# V-set and immunoglobulin domain-containing protein 8 (VSIG8) in Homo sapiens

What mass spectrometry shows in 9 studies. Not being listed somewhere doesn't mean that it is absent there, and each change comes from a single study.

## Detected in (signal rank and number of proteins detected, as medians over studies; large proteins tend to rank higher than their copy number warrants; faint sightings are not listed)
  hair shaft — no. 25 of 440 (3 studies, 14 to 29)
  bone marrow — no. 840 of 1900 (1 study)
  sputum — no. 970 of 1800 (1 study)
  saliva — no. 810 of 1200 (1 study)
  craniopharyngioma — no. 2000 of 5300 (1 study)
  transplanted colon organoids — no. 4400 of 6700 (1 study)

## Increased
  normal human epidermal keratinocytes cultured from neonatal foreskin | Q-VD-OPh vs DMSO vehicle | 3.8x (n=3)